Macaca fascicularis PLD3 (5'-3' exonuclease PLD3)

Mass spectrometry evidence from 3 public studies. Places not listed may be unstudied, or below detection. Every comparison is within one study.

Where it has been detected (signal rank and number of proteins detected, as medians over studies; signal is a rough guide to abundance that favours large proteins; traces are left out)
- cerebral cortex	rank 1600 of 5300 (1 study)
- liver	rank 1900 of 4300 (1 study)
- spinal cord	rank 2900 of 5200 (1 study)

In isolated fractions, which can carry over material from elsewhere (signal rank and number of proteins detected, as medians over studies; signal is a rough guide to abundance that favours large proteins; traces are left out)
- cerebral cortex, synaptosomes	rank 210 of 7900 (1 study)